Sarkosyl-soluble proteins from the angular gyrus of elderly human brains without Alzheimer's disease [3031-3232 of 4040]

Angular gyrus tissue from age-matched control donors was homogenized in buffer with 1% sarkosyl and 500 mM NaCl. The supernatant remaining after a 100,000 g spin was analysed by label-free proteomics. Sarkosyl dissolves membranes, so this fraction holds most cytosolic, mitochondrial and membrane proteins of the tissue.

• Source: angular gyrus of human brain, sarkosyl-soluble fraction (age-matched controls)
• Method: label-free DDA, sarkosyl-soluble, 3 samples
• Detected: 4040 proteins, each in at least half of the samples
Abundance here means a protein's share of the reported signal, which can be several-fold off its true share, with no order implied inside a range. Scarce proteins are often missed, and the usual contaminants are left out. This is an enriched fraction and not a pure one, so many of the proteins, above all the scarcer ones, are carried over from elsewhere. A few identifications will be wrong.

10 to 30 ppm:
• AAGAB Alpha- and gamma-adaptin-binding protein p34 [Q6PD74]: known location: cytoplasm and cytosol
• ABCB8 Mitochondrial potassium channel ATP-binding subunit [Q9NUT2]: known location: mitochondrion
• ABCD2 ATP-binding cassette sub-family D member 2 [Q9UBJ2]: known location: peroxisome
• ABI3BP Target of Nesh-SH3 [Q7Z7G0]: known location: secreted
• ACOT1 Acyl-coenzyme A thioesterase 1 [Q86TX2]: known location: cytoplasm and cytosol
• AKAP10 A-kinase anchor protein 10, mitochondrial [O43572]: known location: mitochondrion and membrane
• AKR1C2 Aldo-keto reductase family 1 member C2 [P52895]: known location: cytoplasm and cytosol
• ALG2 Alpha-1,3/1,6-mannosyltransferase ALG2 [Q9H553]: known location: endoplasmic reticulum
• ARHGDIB Rho GDP-dissociation inhibitor 2 [P52566]: known location: cytoplasm and cytosol
• ARPC5 Actin-related protein 2/3 complex subunit 5 [O15511]: known location: cytoplasm and cytoskeleton
• ARPIN Arpin [Q7Z6K5]: known location: cell projection and lamellipodium
• ASNS Asparagine synthetase [glutamine-hydrolyzing] [P08243]
• ATG13 Autophagy-related protein 13 [O75143]: known location: cytoplasm and cytosol
• ATP6AP2 Renin receptor [O75787]: known location: endoplasmic reticulum and lysosome
• ATP8A2 Phospholipid-transporting ATPase IB [Q9NTI2]: known location: membrane and Golgi
• BAG6 Large proline-rich protein BAG6 [P46379]: known location: cytoplasm and cytosol
• BASP1 Brain acid soluble protein 1 [P80723]: known location: cell membrane and cell projection
• BCAP29 B-cell receptor-associated protein 29 [Q9UHQ4]: known location: endoplasmic reticulum
• BRCC3 Lys-63-specific deubiquitinase BRCC36 [P46736]: known location: nucleus and cytoplasm
• C4B Complement C4-B [P0C0L5]: known location: secreted and synapse
• CABLES1 CDK5 and ABL1 enzyme substrate 1 [Q8TDN4]: known location: nucleus and cytoplasm
• CAPRIN1 Caprin-1 [Q14444]: known location: cytoplasm and cytoplasmic ribonucleoprotein granule
• CCAR1 Cell division cycle and apoptosis regulator protein 1 [Q8IX12]: known location: cytoplasm and perinuclear region
• CCDC127 Coiled-coil domain-containing protein 127 [Q96BQ5]
• CCDC174 Coiled-coil domain-containing protein 174 [Q6PII3]: known location: nucleus
• CCDC51 Mitochondrial potassium channel [Q96ER9]: known location: mitochondrion
• CDH10 Cadherin-10 [Q9Y6N8]: known location: cell membrane
• CELF1 CUGBP Elav-like family member 1 [Q92879]: known location: nucleus and cytoplasm
• CENPV Centromere protein V [Q7Z7K6]: known location: chromosome and centromere
• CHORDC1 Cysteine and histidine-rich domain-containing protein 1 [Q9UHD1]
• CIAO1 Probable cytosolic iron-sulfur protein assembly protein CIAO1 [O76071]: known location: cytoplasm
• CNNM3 Metal transporter CNNM3 [Q8NE01]: known location: cell membrane
• COL1A1 Collagen alpha-1(I) chain [P02452]: known location: secreted and extracellular space
• COPS8 COP9 signalosome complex subunit 8 [Q99627]: known location: cytoplasm and nucleus
• COQ7 NADPH-dependent 3-demethoxyubiquinone 3-hydroxylase, mitochondrial [Q99807]: known location: mitochondrion and nucleus
• COQ8A Atypical kinase COQ8A, mitochondrial [Q8NI60]: known location: mitochondrion
• CPM Carboxypeptidase M [P14384]: known location: cell membrane
• CPNE9 Copine-9 [Q8IYJ1]
• CPQ Carboxypeptidase Q [Q9Y646]: known location: endoplasmic reticulum and Golgi
• CPSF1 Cleavage and polyadenylation specificity factor subunit 1 [Q10570]: known location: nucleus and nucleoplasm
• CTPS2 CTP synthase 2 [Q9NRF8]
• DAD1 Dolichyl-diphosphooligosaccharide--protein glycosyltransferase subunit DAD1 [P61803]: known location: endoplasmic reticulum
• DAG1 Dystroglycan 1 [Q14118]: known location: secreted and extracellular space
• DCUN1D1 DCN1-like protein 1 [Q96GG9]: known location: nucleus and cytoplasm
• DDX18 ATP-dependent RNA helicase DDX18 [Q9NVP1]: known location: nucleus and nucleolus
• DDX24 ATP-dependent RNA helicase DDX24 [Q9GZR7]: known location: cytoplasm and nucleus
• DNAJC7 DnaJ homolog subfamily C member 7 [Q99615]: known location: cytoplasm and nucleus
• DNPEP Aspartyl aminopeptidase [Q9ULA0]: known location: cytoplasm
• DRG1 Developmentally-regulated GTP-binding protein 1 [Q9Y295]: known location: nucleus and cytoplasm
• DRG2 Developmentally-regulated GTP-binding protein 2 [P55039]: known location: nucleus and cytoplasm
• ECSIT Evolutionarily conserved signaling intermediate in Toll pathway, mitochondrial [Q9BQ95]: known location: cytoplasm and nucleus
• EHBP1 EH domain-binding protein 1 [Q8NDI1]: known location: cytoplasm and membrane
• EIF3K Eukaryotic translation initiation factor 3 subunit K [Q9UBQ5]: known location: nucleus and cytoplasm
• ELAVL2 ELAV-like protein 2 [Q12926]
• ELFN2 Protein phosphatase 1 regulatory subunit 29 [Q5R3F8]: known location: membrane
• ERBB3 Receptor tyrosine-protein kinase erbB-3 [P21860]: known location: cell membrane and secreted
• ERLEC1 Endoplasmic reticulum lectin 1 [Q96DZ1]: known location: endoplasmic reticulum
• FASTKD3 FAST kinase domain-containing protein 3, mitochondrial [Q14CZ7]: known location: mitochondrion
• FBXL5 F-box/LRR-repeat protein 5 [Q9UKA1]: known location: cytoplasm and perinuclear region
• FMN1 Formin-1 [Q68DA7]: known location: nucleus and cytoplasm
• FOLR2 Folate receptor beta [P14207]: known location: cell membrane and secreted
• FXR2 RNA-binding protein FXR2 [P51116]: known location: cytoplasm and cytoplasmic ribonucleoprotein granule
• GAA Lysosomal alpha-glucosidase [P10253]: known location: lysosome
• GABRB3 Gamma-aminobutyric acid receptor subunit beta-3 [P28472]: known location: postsynaptic cell membrane and cell membrane
• GALK1 Galactokinase [P51570]
• GAN Gigaxonin [Q9H2C0]: known location: cytoplasm and cytoskeleton
• GDE1 Glycerophosphodiester phosphodiesterase 1 [Q9NZC3]: known location: cell membrane and cytoplasmic vesicle membrane
• GPRC5B G-protein coupled receptor family C group 5 member B [Q9NZH0]: known location: cell membrane and cytoplasmic vesicle membrane
• GRK3 G protein-coupled receptor kinase 3 [P35626]: known location: postsynapse and presynapse
• GSDME Gasdermin-E [O60443]: known location: cell membrane and cytoplasm
• HAX1 HCLS1-associated protein X-1 [O00165]: known location: mitochondrion and endoplasmic reticulum
• HEATR5A HEAT repeat-containing protein 5A [Q86XA9]
• HECTD1 E3 ubiquitin-protein ligase HECTD1 [Q9ULT8]
• HHIP Hedgehog-interacting protein [Q96QV1]: known location: cell membrane and secreted
• HSP90AA4P Putative heat shock protein HSP 90-alpha A4 [Q58FG1]: known location: cytoplasm
• HSPB6 Heat shock protein beta-6 [O14558]: known location: cytoplasm and nucleus
• IRS2 Insulin receptor substrate 2 [Q9Y4H2]: known location: cytoplasm and cytosol
• ITM2C Integral membrane protein 2C [Q9NQX7]: known location: lysosome and cell membrane
• ITPA Inosine triphosphate pyrophosphatase [Q9BY32]: known location: cytoplasm
• KATNB1 Katanin p80 WD40 repeat-containing subunit B1 [Q9BVA0]: known location: cytoplasm and cytoskeleton
• KCNA4 Potassium voltage-gated channel subfamily A member 4 [P22459]: known location: cell membrane and cell projection
• KHDRBS1 KH domain-containing, RNA-binding, signal transduction-associated protein 1 [Q07666]: known location: nucleus and cytoplasm
• LARS2 Leucine--tRNA ligase, mitochondrial [Q15031]: known location: mitochondrion
• LDHD Probable D-lactate dehydrogenase, mitochondrial [Q86WU2]: known location: mitochondrion
• LSM12 Protein LSM12 [Q3MHD2]: known location: cytoplasm
• LUC7L2 Putative RNA-binding protein Luc7-like 2 [Q9Y383]: known location: nucleus and nucleoplasm
• M6PR Cation-dependent mannose-6-phosphate receptor [P20645]: known location: lysosome
• MAN2C1 Alpha-mannosidase 2C1 [Q9NTJ4]: known location: cytoplasm
• MEST Mesoderm-specific transcript homolog protein [Q5EB52]: known location: endoplasmic reticulum
• MPST 3-mercaptopyruvate sulfurtransferase [P25325]: known location: cytoplasm and mitochondrion
• MROH2A Maestro heat-like repeat-containing protein family member 2A [A6NES4]
• MRPL23 Large ribosomal subunit protein uL23m [Q16540]: known location: mitochondrion
• MRPL39 Large ribosomal subunit protein mL39 [Q9NYK5]: known location: mitochondrion
• MRPS17 Small ribosomal subunit protein uS17m [Q9Y2R5]: known location: mitochondrion
• MTMR10 Myotubularin-related protein 10 [Q9NXD2]
• NEU3 Sialidase-3 [Q9UQ49]: known location: cell membrane and membrane
• NFIA Nuclear factor 1 A-type [Q12857]: known location: nucleus
• NHLRC2 NHL repeat-containing protein 2 [Q8NBF2]: known location: cytoplasm and cytosol
• NLRX1 NLR family member X1 [Q86UT6]: known location: mitochondrion
• NMT2 Glycylpeptide N-tetradecanoyltransferase 2 [O60551]: known location: cytoplasm and membrane
• NSUN2 RNA cytosine C(5)-methyltransferase NSUN2 [Q08J23]: known location: nucleus and nucleolus
• NTNG1 Netrin-G1 [Q9Y2I2]: known location: cell membrane
• NUDCD1 NudC domain-containing protein 1 [Q96RS6]: known location: cytoplasm and nucleus
• OPTN Optineurin [Q96CV9]: known location: cytoplasm and perinuclear region
• OSBPL6 Oxysterol-binding protein-related protein 6 [Q9BZF3]: known location: cytoplasm and cytosol
• PACSIN2 Protein kinase C and casein kinase substrate in neurons protein 2 [Q9UNF0]: known location: cytoplasm and cytoskeleton
• PACSIN3 Protein kinase C and casein kinase substrate in neurons protein 3 [Q9UKS6]: known location: cytoplasm and cell membrane
• PAIP1 Polyadenylate-binding protein-interacting protein 1 [Q9H074]: known location: cytoplasm
• PCSK1N ProSAAS [Q9UHG2]: known location: secreted and Golgi
• PDE6D Retinal rod rhodopsin-sensitive cGMP 3',5'-cyclic phosphodiesterase subunit delta [O43924]: known location: cytoplasm and cytosol
• PGAM5 Serine/threonine-protein phosphatase PGAM5, mitochondrial [Q96HS1]: known location: mitochondrion
• PGAP1 GPI inositol-deacylase [Q75T13]: known location: endoplasmic reticulum
• PHYHD1 Phytanoyl-CoA dioxygenase domain-containing protein 1 [Q5SRE7]
• PIK3R1 Phosphatidylinositol 3-kinase regulatory subunit alpha [P27986]
• PIKFYVE 1-phosphatidylinositol 3-phosphate 5-kinase [Q9Y2I7]: known location: endosome membrane and early endosome membrane
• PIP4P1 Type 1 phosphatidylinositol 4,5-bisphosphate 4-phosphatase [Q86T03]: known location: late endosome membrane and lysosome
• PIP5K1A Phosphatidylinositol 4-phosphate 5-kinase type-1 alpha [Q99755]: known location: cell membrane and cytoplasm
• PIR Pirin [O00625]: known location: nucleus and cytoplasm
• PLIN4 Perilipin-4 [Q96Q06]: known location: cell membrane and cytoplasm
• PNMA2 Paraneoplastic antigen Ma2 [Q9UL42]: known location: nucleus and nucleolus
• POLR2B DNA-directed RNA polymerase II subunit RPB2 [P30876]: known location: nucleus
• PPFIA1 Liprin-alpha-1 [Q13136]: known location: cytoplasm and cell cortex
• PPP2R5A Serine/threonine-protein phosphatase 2A 56 kDa regulatory subunit alpha isoform [Q15172]: known location: cytoplasm and nucleus
• PRKAB2 5'-AMP-activated protein kinase subunit beta-2 [O43741]
• PRKAG2 5'-AMP-activated protein kinase subunit gamma-2 [Q9UGJ0]
• PRMT8 Protein arginine N-methyltransferase 8 [Q9NR22]: known location: cell membrane
• PRPS2 Ribose-phosphate pyrophosphokinase 2 [P11908]
• PRUNE1 Exopolyphosphatase PRUNE1 [Q86TP1]: known location: cytoplasm and nucleus
• PRX Periaxin [Q9BXM0]: known location: cell membrane and nucleus
• PSMB7 Proteasome subunit beta type-7 [Q99436]: known location: cytoplasm and nucleus
• PSMD10 26S proteasome non-ATPase regulatory subunit 10 [O75832]: known location: cytoplasm and nucleus
• PSME2 Proteasome activator complex subunit 2 [Q9UL46]
• PTGFRN Prostaglandin F2 receptor negative regulator [Q9P2B2]: known location: endoplasmic reticulum and Golgi
• PTP4A2 Protein tyrosine phosphatase type IVA 2 [Q12974]: known location: cell membrane and early endosome
• PTPMT1 Phosphatidylglycerophosphatase and protein-tyrosine phosphatase 1 [Q8WUK0]: known location: mitochondrion
• PURG Purine-rich element-binding protein gamma [Q9UJV8]: known location: nucleus
• PYCR2 Pyrroline-5-carboxylate reductase 2 [Q96C36]: known location: cytoplasm and mitochondrion
• QNG1 Queuosine 5'-phosphate N-glycosylase/hydrolase [Q5T6V5]
• RAB11A Ras-related protein Rab-11A [P62491]: known location: cell membrane and endosome membrane
• RASAL2 Ras GTPase-activating protein nGAP [Q9UJF2]
• RBBP7 Histone-binding protein RBBP7 [Q16576]: known location: nucleus
• RBM10 RNA-binding protein 10 [P98175]: known location: nucleus
• RBM12 RNA-binding protein 12 [Q9NTZ6]: known location: nucleus
• RBMX RNA-binding motif protein, X chromosome [P38159]: known location: nucleus
• RCAN1 Calcipressin-1 [P53805]
• RELA Transcription factor p65 [Q04206]: known location: nucleus and cytoplasm
• RFTN2 Raftlin-2 [Q52LD8]: known location: cell membrane
• RUNDC1 RUN domain-containing protein 1 [Q96C34]
• RUNDC3A RUN domain-containing protein 3A [Q59EK9]
• SAE1 SUMO-activating enzyme subunit 1 [Q9UBE0]: known location: nucleus
• SCFD2 Sec1 family domain-containing protein 2 [Q8WU76]
• SCG2 Secretogranin-2 [P13521]: known location: secreted
• SCRN3 Secernin-3 [Q0VDG4]
• SERPINB1 Leukocyte elastase inhibitor [P30740]: known location: secreted and cytoplasm
• SF3B2 Splicing factor 3B subunit 2 [Q13435]: known location: nucleus
• SFXN4 Sideroflexin-4 [Q6P4A7]: known location: mitochondrion
• SGPL1 Sphingosine-1-phosphate lyase 1 [O95470]: known location: endoplasmic reticulum
• SKIC2 Superkiller complex protein 2 [Q15477]: known location: nucleus and cytoplasm
• SLC33A1 Acetyl-coenzyme A transporter 1 [O00400]: known location: endoplasmic reticulum
• SLC39A12 Zinc transporter ZIP12 [Q504Y0]: known location: membrane
• SLC41A3 Solute carrier family 41 member 3 [Q96GZ6]: known location: mitochondrion
• SLC7A11 Cystine/glutamate transporter [Q9UPY5]: known location: cell membrane and cell projection
• SMYD3 Histone-lysine N-methyltransferase SMYD3 [Q9H7B4]: known location: cytoplasm and nucleus
• SNRPA U1 small nuclear ribonucleoprotein A [P09012]: known location: nucleus
• SNRPD2 Small nuclear ribonucleoprotein Sm D2 [P62316]: known location: cytoplasm and cytosol
• SNX32 Sorting nexin-32 [Q86XE0]
• SPCS2 Signal peptidase complex subunit 2 [Q15005]: known location: endoplasmic reticulum
• STARD10 START domain-containing protein 10 [Q9Y365]: known location: cell projection and cilium
• STON2 Stonin-2 [Q8WXE9]: known location: cytoplasm and membrane
• STRIP1 Striatin-interacting protein 1 [Q5VSL9]: known location: cytoplasm
• STT3A Dolichyl-diphosphooligosaccharide--protein glycosyltransferase subunit STT3A [P46977]: known location: endoplasmic reticulum
• SUCLG2 Succinate--CoA ligase [GDP-forming] subunit beta, mitochondrial [Q96I99]: known location: mitochondrion
• SUPT4H1 Transcription elongation factor SPT4 [P63272]: known location: nucleus
• SUPV3L1 ATP-dependent RNA helicase SUPV3L1, mitochondrial [Q8IYB8]: known location: nucleus and mitochondrion
• SYNM Synemin [O15061]: known location: cytoplasm and cytoskeleton
• TAGLN2 Transgelin-2 [P37802]
• TBCK TBC domain-containing protein kinase-like protein [Q8TEA7]: known location: cytoplasm and cytoskeleton
• TCAF1 TRPM8 channel-associated factor 1 [Q9Y4C2]: known location: cell membrane
• TCF25 Ribosome quality control complex subunit TCF25 [Q9BQ70]: known location: nucleus and cytoplasm
• THRAP3 Thyroid hormone receptor-associated protein 3 [Q9Y2W1]: known location: nucleus and nucleoplasm
• THUMPD1 THUMP domain-containing protein 1 [Q9NXG2]
• TMEM94 Transmembrane protein 94 [Q12767]: known location: endoplasmic reticulum
• TRAPPC2L Trafficking protein particle complex subunit 2-like protein [Q9UL33]: known location: cytoplasm and perinuclear region
• TRAPPC8 Trafficking protein particle complex subunit 8 [Q9Y2L5]: known location: Golgi
• TSC1 Hamartin [Q92574]: known location: lysosome and cytoplasm
• TSPAN15 Tetraspanin-15 [O95858]: known location: cell membrane and late endosome membrane
• TTC39C Tetratricopeptide repeat protein 39C [Q8N584]
• UBE2Z Ubiquitin-conjugating enzyme E2 Z [Q9H832]: known location: cytoplasm and nucleus
• UBE3B Ubiquitin-protein ligase E3B [Q7Z3V4]: known location: postsynaptic density
• UBR1 E3 ubiquitin-protein ligase UBR1 [Q8IWV7]: known location: cytoplasm and cytosol
• UFSP2 Ufm1-specific protease 2 [Q9NUQ7]: known location: endoplasmic reticulum and cytoplasm
• ULK3 Serine/threonine-protein kinase ULK3 [Q6PHR2]: known location: cytoplasm
• USP4 Ubiquitin carboxyl-terminal hydrolase 4 [Q13107]: known location: cytoplasm and nucleus
• USP46 Ubiquitin carboxyl-terminal hydrolase 46 [P62068]: known location: cytoplasm
• USP47 Ubiquitin carboxyl-terminal hydrolase 47 [Q96K76]: known location: cytoplasm
• VKORC1 Vitamin K epoxide reductase complex subunit 1 [Q9BQB6]: known location: endoplasmic reticulum
• VPS8 Vacuolar protein sorting-associated protein 8 homolog [Q8N3P4]: known location: early endosome
• VWA8 von Willebrand factor A domain-containing protein 8 [A3KMH1]: known location: mitochondrion and peroxisome
• WASHC2A WASH complex subunit 2A [Q641Q2]: known location: early endosome membrane and cell membrane
• WDR11 WD repeat-containing protein 11 [Q9BZH6]: known location: cytoplasm and cytoskeleton
• WDR81 WD repeat-containing protein 81 [Q562E7]: known location: early endosome membrane and late endosome membrane
• YIF1B Protein YIF1B [Q5BJH7]: known location: endoplasmic reticulum and Golgi